Title: iqgap1 – IQ motif-containing GTPase-activating protein 1, Xenopus tropicalis [F6WBH7]

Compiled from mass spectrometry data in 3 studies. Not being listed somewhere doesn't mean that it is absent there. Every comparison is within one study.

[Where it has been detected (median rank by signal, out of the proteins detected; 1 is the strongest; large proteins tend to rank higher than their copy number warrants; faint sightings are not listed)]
• toe tip with claw; no. 93 of 2100 (1 study)
• toe tip; no. 130 of 2300 (1 study)
• back skin; no. 160 of 2100 (1 study)
• stratum corneum; no. 87 of 290 (1 study)

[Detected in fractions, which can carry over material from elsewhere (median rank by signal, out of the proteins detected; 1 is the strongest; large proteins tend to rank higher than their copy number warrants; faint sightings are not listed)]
• skin, stratum corneum; no. 41 of 1200 (1 study)